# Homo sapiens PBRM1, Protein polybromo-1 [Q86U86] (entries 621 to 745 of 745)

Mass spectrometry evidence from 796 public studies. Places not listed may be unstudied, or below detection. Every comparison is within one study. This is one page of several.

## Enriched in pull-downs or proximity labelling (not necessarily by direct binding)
- Strep pull-downs from human HEK293T cells; Strep-Nsp8 (with Nsp7) pull-down vs mock-transfected control pull-down: quantified only in Strep-Nsp8 with Nsp7 (n=3)
- human 293T cells expressing APEX2 alone or APEX2-tagged ER exit site components; APEX2-SEC13 vs APEX2 alone, in parental cells: quantified only in PAR SEC13 (n=4)
- human 293T cells expressing APEX2 alone or APEX2-tagged ER exit site components; APEX2-SEC13 vs APEX2 alone, in TECPR2 mutant cells: quantified only in MUT SEC13 (n=4)
- streptavidin pull-downs from human 293T cells expressing TurboID; TurboID-FOXD1 pull-down vs TurboID alone: quantified only in FOXD1 bait (n=3)
- streptavidin pull-downs from human HEK293T cells expressing miniTurbo; G4PID pull-down vs miniTurbo alone: 3x (n=3)
- streptavidin pull-downs of biotinylated proteins from live human HEK293T cells expressing APEX2 constructs; APEX2-lamin A fusion vs free APEX2: 2.5x (n=4)
- immunoprecipitates from human induced pluripotent stem cells; anti-FUS IP vs anti-Flag control IP, wild-type, RNase-treated lysate: quantified only in WT RNase FUS IP (n=3)
- immunoprecipitates from human JJN3 myeloma cells; anti-DCAF1 pull-down vs IgG pull-down, VPR08 (150)-treated cells: 2.1x (n=3)
- immunoprecipitates from human JJN3 myeloma cells; anti-DCAF1 pull-down vs IgG pull-down, VPR08 (300)-treated cells: 2.4x (n=3)
- co-immunoprecipitations from nuclear fractions of human LNCaP-AR cells; anti-BAF155 pull-down vs rabbit IgG control: quantified only in BAF155 LNCaP-AR (n=2)
- streptavidin pull-downs of biotinylated proteins from human MCF7 cells; MAF short isoform-BioID2-HA pull-down vs myc-BioID2 alone: 6x (n=2)
- streptavidin pull-downs of biotinylated proteins from human MCF7 cells; myc-BioID2-MAF short isoform pull-down vs myc-BioID2 alone: 7x (n=2)
- anti-Flag BAR pull-downs from human MCF7-Tet-Off cells with inducible ERα-Flag; ERα-Flag BAR without doxycycline vs with doxycycline (ERα-Flag silenced): 16x (n=3)
- His6-tagged bait pull-downs on m-IMAC columns from human MCF-7 cell lysate; His6-Max pull-down vs His6-GFP control pull-down: 3x (n=3, technical repeats)
- streptavidin pull-downs of biotinylated proteins from human MRC-5/hTERT lung fibroblasts expressing TurboID fusions; IRF9-TurboID vs TurboID-GFP, both with IFN-α2 for 20 min: quantified only in IRF9 20 min (n=3)
- streptavidin pull-downs of biotinylated proteins from human MRC-5/hTERT lung fibroblasts expressing TurboID fusions; IRF9-TurboID vs TurboID-GFP, both with IFN-α2 for 120 min: quantified only in IRF9 120 min (n=3)
- anti-EVI1 immunoprecipitates from nuclear lysates of human MUTZ3 cells vs IgG control immunoprecipitates from nuclear lysates of human MUTZ3 cells; EVI1 IP vs IgG IP, in 4x PLDLS cells: quantified only in EVI1 IP PLDLS (n=3)
- anti-CHD1 RIME pull-downs of cross-linked chromatin from human prostate cancer cells vs anti-IgG RIME pull-downs of cross-linked chromatin from human prostate cancer cells; CHD1 pull-down vs IgG control: quantified only in CHD1 IP (n=2)
- pull-downs from nuclear and chromatin lysates of human THP-1 cells; CDK11 pull-down vs rabbit IgG, DMSO-treated cells: quantified only in CDK11 DMSO (n=3)
- GFP-Trap pull-downs from human U2OS cells with doxycycline-inducible GFP-FAM111 constructs; GFP-FAM111A wild type with doxycycline vs no doxycycline: 3.5x (n=3)
- RIME chromatin pull-downs from human VCaP cells; SUMO2/3 pull-down vs IgG control pull-down, vehicle-treated: 38x (n=3)

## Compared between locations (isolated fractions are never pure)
- Homo sapiens; blood outgrowth endothelial cells vs umbilical vein endothelial cells, both untreated: 1.7x lower (n=3)
- Homo sapiens CD4+ T cells; nucleus vs cytosol, resting cells: 9.1x higher (n=3)
- Homo sapiens cultured cells; nucleus vs cytoplasm in mock-infected cells: 720x higher (n=4)
- Homo sapiens; embryonic stem cells vs foreskin fibroblasts: quantified only in hESCs (n=3)
- Homo sapiens; fibroblasts vs embryonic stem cells: 1.6x lower (n=3)
- Homo sapiens; fibroblasts vs iPSCs: 1.7x lower (n=3)
- Homo sapiens; foreskin fibroblasts vs H9 embryonic stem cells: 1.7x lower (n=3)
- Homo sapiens; foreskin fibroblasts vs HS980 embryonic stem cells: 1.5x lower (n=3)
- human HEK293T cells expressing cleavable epitope-tagged SEC61b; microsomes vs cell lysate: 1.6x higher (n=3)
- Homo sapiens; HLE cells vs PH5CH hepatocytes: 2.1x lower (n=3)
- Homo sapiens; HUVECs vs iPSCs: 9.1x lower (n=3)
- Homo sapiens; KURAMOCHI vs CAOV3 cells: 1.7x higher (n=6)
- sorted cells of the IDH1-mutant astrocytoma-derived line LGG275 after growth factor withdrawal; CD44-negative GLAST-negative oligodendrocyte-like cells vs CD44-positive GLAST-positive astrocyte-like cells: 1.8x higher (n=3)
- human neural stem cells; nucleus vs whole cell input: 5.6x higher (n=4)
- human neural stem cells; nucleus vs cytosol: 11x higher (n=4)
- Homo sapiens; hSYN1::dTomato+ neurons vs SOX2::EGFP+ progenitors at day 90: 1.4x lower (n=3)
- Homo sapiens; RKO cells vs iPSCs: 2x lower (n=3)

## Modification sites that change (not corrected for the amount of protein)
- K1266 acetylation (Q86U86): human HAP1 cells; MS-275 (3 µM, 24 h) vs untreated: 1.4x higher (n=3)
- K414 acetylation (Q86U86): human HAP1 cells; MS-275 (3 µM, 24 h) vs untreated: 1.4x lower (n=3)
- K904 acetylation (Q86U86): human HAP1 cells; MS-275 (3 µM, 24 h) vs untreated: 1.3x lower (n=3)
- S10 phosphorylation (Q86U86): human OVCAR5 ovarian cancer cells; cisplatin for 24 h vs untreated, V5-CT45 cells: 1.7x higher (n=4)
- S1119 phosphorylation (Q86U86): human 59M ovarian cancer cells; CT45 siRNA vs control siRNA, carboplatin: 2.3x lower (n=4)
- S1119 phosphorylation (Q86U86): FACS-sorted erythroid cells from in vitro differentiation of human CD34+ hematopoietic stem and progenitor cells; orthochromatic stage vs polychromatophilic stage: 3.5x lower (n=4)
- S1119 phosphorylation (Q86U86): human pluripotent stem cells differentiating into cerebral organoids; 8 days vs 0 min of differentiation: 1.3x lower (n=4)
- S12 phosphorylation (Q86U86): human cardiac myocytes (HCM) in culture; 10% serum (10 min) vs untreated: 27x higher (n=4)
- S12 phosphorylation (Q86U86): human DLD-1 cells; 10% serum (10 min) vs untreated: 88x lower (n=4)
- S13 phosphorylation (Q86U86): human OVCAR5 ovarian cancer cells; cisplatin for 24 h vs untreated, V5 control cells: 4.1x higher (n=4)
- S131 phosphorylation (Q86U86): human RPE-1 retinal pigment epithelial cells; DYRK1A(WT)-SFB overexpression vs parental: 2.1x lower (n=4)
- S131 phosphorylation (Q86U86): human RPE-1 retinal pigment epithelial cells; kinase-dead DYRK1A(K188R)-SFB vs wild-type DYRK1A-SFB overexpression: 1.9x higher (n=4)
- S14 phosphorylation (Q86U86): human A549 cells; HBSS starvation (1 h) vs fed DMEM: 1.7x lower (n=6)
- S14 phosphorylation (Q86U86): human SW-480 colorectal adenocarcinoma cells; LB-100 (4 µM, 12 h) vs untreated: 2.2x lower (n=4)
- S1405 phosphorylation (Q86U86): human DLD-1 cells; 10% serum (10 min) vs untreated: 1.6x higher (n=4)
- S1405 phosphorylation (Q86U86): human ML-1 cells; 10% serum (10 min) vs untreated: 5.4x lower (n=4)
- S1405 phosphorylation (Q86U86): human RPE-1 retinal pigment epithelial cells; DYRK1A(WT)-SFB overexpression vs parental: 2.2x lower (n=4)
- S1405 phosphorylation (Q86U86): human RPE-1 retinal pigment epithelial cells; kinase-dead DYRK1A(K188R)-SFB vs wild-type DYRK1A-SFB overexpression: 1.8x higher (n=4)
- S1405 phosphorylation (Q86U86): human SW-480 colorectal adenocarcinoma cells; LB-100 (4 µM, 12 h) vs untreated: 1.9x higher (n=4)
- S1453 phosphorylation (Q86U86): human OVCAR5 ovarian cancer cells; cisplatin for 24 h vs untreated, V5-CT45 cells: 1.9x higher (n=4)
- S1453 phosphorylation (Q86U86): human pancreatic ductal adenocarcinoma cells; copanlisib (24 h) vs vehicle control (24 h): 1.8x higher (n=3)
- S1453 phosphorylation (Q86U86): human pancreatic ductal adenocarcinoma cells; copanlisib plus subasumstat (24 h) vs vehicle control (24 h): 1.9x higher (n=3)
- S1453 phosphorylation (Q86U86): human pluripotent stem cells differentiating into cerebral organoids; 4 days vs 0 min of differentiation: 1.4x higher (n=4)
- S1453 phosphorylation (Q86U86): human pluripotent stem cells differentiating into cerebral organoids; 8 days vs 0 min of differentiation: 1.4x higher (n=4)
- S178 phosphorylation (Q86U86): human 5637 bladder cancer cells; hypoxia and glucose deprivation vs normoxia and glucose-replete: quantified only in 5637 normoxia (n=3)
- S303 phosphorylation (Q86U86): human BT-474 cells; 10% serum (10 min) vs untreated: 25x higher (n=4)
- S303 phosphorylation (Q86U86): human cardiac myocytes (HCM) in culture; 10% serum (10 min) vs untreated: 27x higher (n=4)
- S303 phosphorylation (Q86U86): human HaCaT cells; 10% serum (10 min) vs untreated: 8.9x higher (n=4)
- S303 phosphorylation (Q86U86): human retinal pigment epithelial cells; okadaic acid vs untreated: 1.9x higher (n=3)
- S314 phosphorylation (Q86U86): human BL-2 Burkitt lymphoma cells; 30 min anti-IgM stimulation vs unstimulated, both with DMSO solvent: 1.5x lower (n=2)
- S353 phosphorylation (Q86U86): human BT-474 cells; 10% serum (10 min) vs untreated: 4.2x higher (n=4)
- S353 phosphorylation (Q86U86): human MIA PaCa-2 cells; 10% serum (10 min) vs untreated: 76x higher (n=4)
- S355 phosphorylation (Q86U86): human pluripotent stem cells differentiating into cerebral organoids; 8 days vs 0 min of differentiation: 1.5x higher (n=4)
- S39 phosphorylation (Q86U86): human cardiac myocytes (HCM) in culture; 10% serum (10 min) vs untreated: 1.7x higher (n=4)
- S39 phosphorylation (Q86U86): human DLD-1 cells; 10% serum (10 min) vs untreated: 6.9x higher (n=4)
- S39 phosphorylation (Q86U86): human HaCaT cells; 10% serum (10 min) vs untreated: 4.9x higher (n=4)
- S39 phosphorylation (Q86U86): human HCT116 cells; Salmonella infection (30 min) vs uninfected: 4.4x higher (n=3)
- S39 phosphorylation (Q86U86): human HCT116 cells; Salmonella infection (2 h) vs uninfected: 2.7x higher (n=3)
- S39 phosphorylation (Q86U86): human HCT116 cells; Salmonella infection for 2 h vs 30 min: 2.2x lower (n=3)
- S39 phosphorylation (Q86U86): human HepG2 cells; 10% serum (10 min) vs untreated: 2x higher (n=4)
- S39 phosphorylation (Q86U86): human MCF7 breast cancer cells; EGF 5 nM (10 min) vs unstimulated in LTED cells: 3.6x higher (n=3)
- S39 phosphorylation (Q86U86): human ML-1 cells; 10% serum (10 min) vs untreated: 1.8x higher (n=4)
- S39 phosphorylation (Q86U86): human RPE-1 retinal pigment epithelial cells; kinase-dead DYRK1A(K188R)-SFB vs wild-type DYRK1A-SFB overexpression: 1.8x higher (n=4)
- S39 phosphorylation (Q86U86): human SH-SY5Y neuroblastoma cells stably expressing TrkB; BDNF for 45 min vs unstimulated: 4.4x higher (n=3)
- S39 phosphorylation (Q86U86): human SH-SY5Y neuroblastoma cells stably expressing TrkB; trametinib plus gefitinib pretreatment vs no inhibitor, both stimulated with BDNF for 45 min: 1.9x lower (n=3)
- S39 phosphorylation (Q86U86): human skin-derived mast cells cultured from skin; SCF (8 min) vs untreated: 7.7x higher (n=3)
- S39 phosphorylation (Q86U86): human skin-derived mast cells cultured from skin; SCF (30 min) vs untreated: 2.8x higher (n=3)
- S39 phosphorylation (Q86U86): human skin-derived mast cells cultured from foreskin tissue; SCF (8 min) vs untreated: 7.7x higher (n=3)
- S39 phosphorylation (Q86U86): human skin-derived mast cells cultured from foreskin tissue; SCF (30 min) vs untreated: 2.8x higher (n=3)
- S498 phosphorylation (Q86U86): human DLD-1 cells; 10% serum (10 min) vs untreated: 1.5x higher (n=4)
- S498 phosphorylation (Q86U86): human HaCaT cells; 10% serum (10 min) vs untreated: 3x higher (n=4)
- S498 phosphorylation (Q86U86): human ML-1 cells; 10% serum (10 min) vs untreated: 2.6x higher (n=4)
- S498 phosphorylation (Q86U86): human retinal pigment epithelial cells; USP7 inhibitor (2 h) vs untreated: 2x lower (n=3)
- S498 phosphorylation (Q86U86): human retinal pigment epithelial cells; USP7 inhibitor (4 h) vs untreated: 1.8x lower (n=2)
- S498 phosphorylation (Q86U86): human RPE-1 retinal pigment epithelial cells; DYRK1A(WT)-SFB overexpression vs parental: 1.4x lower (n=4)
- S505 phosphorylation (Q86U86): human RPE-1 retinal pigment epithelial cells; DYRK1A(WT)-SFB overexpression vs parental: 1.8x lower (n=4)
- S505 phosphorylation (Q86U86): human RPE-1 retinal pigment epithelial cells; kinase-dead DYRK1A(K188R)-SFB vs wild-type DYRK1A-SFB overexpression: 1.5x higher (n=4)
- S509 phosphorylation (Q86U86): human BT-474 cells; 10% serum (10 min) vs untreated: 16x lower (n=4)
- S636 phosphorylation (Q86U86): human A549 cells; HBSS starvation (1 h) vs fed DMEM: 1.6x lower (n=6)
- S636 phosphorylation (Q86U86): FACS-sorted erythroid cells from in vitro differentiation of human CD34+ hematopoietic stem and progenitor cells; orthochromatic stage vs polychromatophilic stage: 2.4x lower (n=4)
- S636 phosphorylation (Q86U86): human pancreatic ductal adenocarcinoma cells; copanlisib (24 h) vs vehicle control (24 h): 2x lower (n=3)
- S636 phosphorylation (Q86U86): human RPE1 epithelial cells; DYRK1B-SFB overexpression (doxycycline, 36 h) vs DYRK1B control line: 3.8x lower (n=2)
- S636 phosphorylation (Q86U86): human RPE-1 retinal pigment epithelial cells; DYRK1A(WT)-SFB overexpression vs parental: 2.7x lower (n=4)
- S636 phosphorylation (Q86U86): human RPE-1 retinal pigment epithelial cells; kinase-dead DYRK1A(K188R)-SFB vs wild-type DYRK1A-SFB overexpression: 3.1x higher (n=4)
- S636 phosphorylation (Q86U86): human skin-derived mast cells cultured from skin; SCF (30 min) vs untreated: 2x higher (n=3)
- S636 phosphorylation (Q86U86): human skin-derived mast cells cultured from foreskin tissue; SCF (30 min) vs untreated: 2x higher (n=3)
- S636 phosphorylation (Q86U86): human pluripotent stem cells differentiating into cerebral organoids; 4 days vs 0 min of differentiation: 1.3x lower (n=4)
- S636 phosphorylation (Q86U86): human pluripotent stem cells differentiating into cerebral organoids; 8 days vs 0 min of differentiation: 1.5x lower (n=4)
- S648 phosphorylation (Q86U86): human retinal pigment epithelial cells; okadaic acid vs untreated: 1.5x lower (n=3)
- S934 phosphorylation (Q86U86): human skin-derived mast cells cultured from skin; SCF (30 min) vs untreated: 2.2x lower (n=3)
- S934 phosphorylation (Q86U86): human skin-derived mast cells cultured from foreskin tissue; SCF (30 min) vs untreated: 2.2x lower (n=3)
- S948 phosphorylation (Q86U86): human A549 cells; HBSS starvation (1 h) vs fed DMEM: 3.7x higher (n=6)
- S948 phosphorylation (Q86U86): human BL-2 Burkitt lymphoma cells; 30 min anti-IgM stimulation vs unstimulated, both with DMSO solvent: 2.2x higher (n=2)
- S948 phosphorylation (Q86U86): human BT-474 cells; 10% serum (10 min) vs untreated: 3.3x higher (n=4)
- S948 phosphorylation (Q86U86): human cardiac myocytes (HCM) in culture; 10% serum (10 min) vs untreated: 4x higher (n=4)
- S948 phosphorylation (Q86U86): human D425 medulloblastoma cells; Prostetin (250 nM, 1 h) vs DMSO, both stimulated with bFGF: 1.5x lower (n=3)
- S948 phosphorylation (Q86U86): human DLD-1 cells; 10% serum (10 min) vs untreated: 3.6x higher (n=4)
- S948 phosphorylation (Q86U86): human HaCaT cells; 10% serum (10 min) vs untreated: 5x higher (n=4)
- S948 phosphorylation (Q86U86): human Jurkat T cells; activation for 15 min vs unstimulated: 5x higher (n=3)
- S948 phosphorylation (Q86U86): human Jurkat T cells; activation for 6 h vs unstimulated: 2.1x higher (n=3)
- S948 phosphorylation (Q86U86): human retinal pigment epithelial cells; okadaic acid vs untreated: 1.6x higher (n=3)
- S948 phosphorylation (Q86U86): human RPE1 epithelial cells; DYRK1B-SFB overexpression (doxycycline, 36 h) vs DYRK1B control line: 3x lower (n=2)
- S948 phosphorylation (Q86U86): human SW-480 colorectal adenocarcinoma cells; LB-100 (4 µM, 12 h) vs untreated: 2.4x higher (n=4)
- S987 phosphorylation (Q86U86): human SW-480 colorectal adenocarcinoma cells; LB-100 (4 µM, 12 h) vs untreated: 1.9x lower (n=4)
- T301 phosphorylation (Q86U86): human SW-480 colorectal adenocarcinoma cells; LB-100 (4 µM, 12 h) vs untreated: 2x higher (n=4)
- T9 phosphorylation (Q86U86): differentiated human SGBS adipocytes at day 12 vs human SGBS preadipocytes; differentiated adipocytes (solvent) vs preadipocytes: 1.6x higher (n=4)
- T946 phosphorylation (Q86U86): human MIA PaCa-2 pancreatic cancer cells; MRTX1257 (24 h) vs DMSO: 1.5x higher (n=4)